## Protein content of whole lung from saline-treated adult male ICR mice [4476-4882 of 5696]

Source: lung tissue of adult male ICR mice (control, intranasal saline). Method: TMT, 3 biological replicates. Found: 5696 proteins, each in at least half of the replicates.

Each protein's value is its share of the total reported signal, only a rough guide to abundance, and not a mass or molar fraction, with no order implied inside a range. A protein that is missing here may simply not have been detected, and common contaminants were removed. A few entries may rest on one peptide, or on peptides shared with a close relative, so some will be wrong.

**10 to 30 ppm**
Aass; Abat; Abcb10; Abcb11; Abcd2; Abhd4; Acot11; Acp2; Acsm2; Acss3; Add2; Adrb1; Aff1; Agfg2; Ahr; Akt1s1; Aldh18a1; Alg10b; Alkbh5; Amdhd2; Amy1; Ankib1; Ankrd13a; Ankrd54; Antxr1; Ap1s3.
Apoc2; Araf; Arfrp1; Arhgap21; Arhgap23; Arhgap24; Arid4a; Arvcf; Atf2; Atp2c1; Atp7b; Avl9; Avpi1; Bcr; Bmp2k; Bmp7; Bod1l; Bop1; Bpnt2; C2; Cacfd1; Capn7; Card9; Ccdc126; Ccl21a; Ccn5.
Cdc26; Cdh11; Cdkn2aipnl; Cep350; Cfp; Champ1; Chchd4; Chdh; Chil4; Chpt1; Chtf18; Clcn7; Cog1; Cog2; Cog3; Col3a1; Commd6; Comtd1; Cox7b; Crebbp; Csf1r; Ctbs; Cuedc2; Cuta; Cutc; Cwc27.
Cyld; Cyp1a1; Cyp27a1; Cys1; Dhx8; Dido1; Dmac2l; Dnaaf9; Dnajc16; Dock5; Dpm3; Dpp8; Dus3l; Dynlrb2; Edc3; Eef1a2; Eef1akmt2; Ehbp1l1; Eif2s3y; Elp3; Elp4; Elp5; Engase; Ergic2; Eri3; Eva1b.
Exog; Exosc8; F2r; F3; Fads1; Fads3; Fcgrt; Fgd6; Foxa2; Frmd4a; Fry; Gab1; Gab2; Gabpb1; Gadd45gip1; Galc; Galm; Galnt1; Gamt; Gan; Gcat; Gcc1; Gcc2; Gemin5; Get1; Ggt5.
Glb1; Glmp; Gng10; Gnl1; Gp1ba; Gpaa1; Gpnmb; Gpr180; Grwd1; Gtf3c1; Gypc; Habp4; Heg1; Hfe; Hmcn1; Hmgcs1; Hycc1; Hycc2; Ido1; Ifi204; Igf1r; Ighg; Impa2; Inppl1; Ipo11; Irak4.
Jam2; Jmy; Jpt1; Kbtbd2; Kel; Lamtor4; Lgsn; Lhpp; Lipa; Luc7l; Ly75; Maged1; Manbal; Map3k5; Map4k2; Matn4; Mbd3; Mbl1; Mcm2; Mcpt8; Meak7; Mettl3; Mfap5; Mfsd1; Mlf1; Mpv17.
Mrpl11; Mrpl40; Mrpl54; Mrps12; Mrps17; Mrps9; mt-Nd3; Mt2; Mtatp6; Mtcl1; Mtfr1l; Mtr; Mzt1; N4bp3; Nars2; Ndrg3; Ndufb4; Nelfa; Nelfcd; Nelfe; Nf1; Nf2; Nfkbia; Nme7; Nop10; Nop9.
Nos2; Nr2c2ap; Nt5dc1; Nudt14; Ociad2; Ostm1; Otulinl; Oxa1l; Ig kappa chain V-IV region S107B (P01680); Ig heavy chain V region AC38 205.12 (P06330); P2rx7; P3h3; Pacs2; Paf1; Parp12; Pbld2; Pcbd1; Pcid2; Pcmtd1; Pcolce2; Pdzd8; Phf6; Pigk; Pih1d1; Plekha1; Pnpla6.
Poc5; Pof1b; Polr2c; Polr2i; Ppfia3; Ppil3; Ppp1r10; Ppp1r11; Ppp1r13b; Ppp4c; Prag1; Preb; Prkaa2; Prkra; Prodh; Prp4k; Prpf18; Ptpmt1; Ptpn13; Ptpn14; Ptpn21; Ptrhd1; Pvalb; Pxmp4; Uncharacterized protein CXorf38 homolog (Q8C5K5); UPF0598 protein C8orf82 homolog (Q8VE95).
Qpctl; Rab13; Rab3il1; Rab43; Rabl6; Raf1; Ramac; Rbm27; Rbpj; Rbsn; Rchy1; Reck; Rfc2; Rft1; Rgs10; Rhag; Rhod; Rhoj; Rint1; Ripk2; Ripk3; Rit1; Rnaseh2b; Rnaset2a; Rnmt; Rpap1.
Rpap3; Rps6ka4; Rrp12; Rrp15; Rsph4a; Sav1; Scaf4; Scfd2; Scn4a; Scube2; Sec11c; Selenok; Sema4a; Senp7; Serinc1; Serinc5; Shroom4; Sipa1; Sipa1l3; Skap2; Slc22a21; Slc25a15; Slc25a29; Slc25a36; Slc25a41; Slc27a3.
Slc4a2; Slco3a1; Smim15; Smim7; Smndc1; Smug1; Smyd5; Sncg; Snx17; Sp1; Spout1; Spp1; Srbd1; Srek1; Srp19; Srpk2; Srr; Steep1; Stx16; Stx2; Supt4h1a; Syp; Szrd1; Taf10; Tango2; Tars2.
Tbc1d1; Tbc1d10b; Tbc1d12; Tbc1d13; Tbc1d22a; Tbrg4; Tcf4; Thtpa; Ticrr; Timm17b; Tjp3; Tma16; Tmed1; Tmed3; Tmem106b; Tmem176b; Tmem201; Tmem254; Tmem38b; Tmf1; Tmub2; Tnnt2; Tom1l1; Tomm7; Tor3a; Tp53bp1.
Trabd; Tradd; Trappc2; Trappc9; Trmt2a; Trmt6; Tsc22d3; Tspan15; Ttc27; Ubac1; Ube2d1; Ube3c; Ubl7; Ubtd2; Uchl1; Uckl1; Uprt; Use1; Usp19; Usp25; Usp3; Vma22; Vps39; Vps50; Wdr45b; Wdr7.
Wdr77; Wdsub1; Wipi2; Wls; Xrcc5; Xrcc6; Yipf5; Ythdc1; Zbp1; Zbtb7a; Zc3h11a; Zfand2b; Zfyve16; Znf185; Znf318; Znfx1; Zyg11b.